**sodB, Superoxide dismutase [Fe], Pseudomonas putida**

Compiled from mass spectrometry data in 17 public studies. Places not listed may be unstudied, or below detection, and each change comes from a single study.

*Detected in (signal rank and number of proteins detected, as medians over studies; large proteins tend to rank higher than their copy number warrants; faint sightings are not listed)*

cultured cells | #140 of 2000 (17 studies, middle half 110 to 360)

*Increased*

Pseudomonas putida KT2440 strain HGL0640 cultured in M9 glucose medium | isoprenol vs no isoprenol | 2.4× (n=3)

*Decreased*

engineered Pseudomonas putida KT2440 strain grown in M9 minimal medium | p-coumarate added to D-alanine and L-malate vs D-alanine and L-malate alone | 1.7× (n=3)
Pseudomonas putida KT2440 wild-type strain cultures | acetate vs glucose as carbon source | 1.9× (n=3)
genome-reduced Pseudomonas putida KT2440 SEM1.4 cells grown on acetate minimal medium | acetate-evolved clone vs parental strain, both grown in 100 mM acetate | 4.2× (n=4)
genome-reduced Pseudomonas putida KT2440 SEM1.4 cells grown on acetate minimal medium | gacA E197K and fabB L77P double mutant vs parental strain, both grown in 100 mM acetate | 3.5× (n=4)